# skr-1, Skp1-related protein in Caenorhabditis elegans [G5ECU1]

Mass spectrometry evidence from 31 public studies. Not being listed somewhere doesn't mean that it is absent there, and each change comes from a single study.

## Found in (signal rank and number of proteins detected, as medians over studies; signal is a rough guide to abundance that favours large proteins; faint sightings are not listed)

  whole organism — rank 660 of 3800 (7 studies, 360 to 1200)
  whole body — rank 820 of 5100 (9 studies, middle half 700 to 1700)
  dauer larva — rank 680 of 3100 (1 study)
  embryo — rank 590 of 1900 (1 study)
  adult worm — rank 670 of 2100 (1 study)
  L4 larva — rank 920 of 3800 (2 studies, 690 to 1100)
  larva — rank 920 of 3300 (1 study)
  whole worm — rank 630 of 1400 (1 study)
  whole animal — rank 1100 of 4700 (4 studies, 660 to 3200)
  gonad — rank 900 of 2500 (1 study)
  young adult — rank 1300 of 5200 (2 studies, 820 to 1800)
  intestine — rank 1100 of 2100 (1 study)
  gravid adult — rank 1400 of 3400 (1 study)

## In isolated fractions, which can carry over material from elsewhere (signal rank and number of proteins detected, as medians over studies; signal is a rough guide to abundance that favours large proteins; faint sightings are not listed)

  whole-animal lysate, soluble fraction — rank 480 of 4000 (1 study)
  whole animal, polysomes — rank 800 of 2900 (1 study)
  L4 larva, mitochondria — rank 1200 of 5900 (1 study)

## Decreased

  added Sip1 vs no added chaperone — insoluble fraction of lysate from non-synchronized hsp-17 deletion Caenorhabditis elegans heated at 37 °C — 1.7x (n=4)

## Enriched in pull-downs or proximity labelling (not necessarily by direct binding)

  TurboID::PRG-1 pull-down vs TurboID::PIE-1 3'UTR control — TurboID proximity-labelling pull-downs from adult Caenorhabditis elegans — 5.8x (n=3)

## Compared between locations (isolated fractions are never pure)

  gonad vs intestine — Caenorhabditis elegans — 4.9x higher (n=3)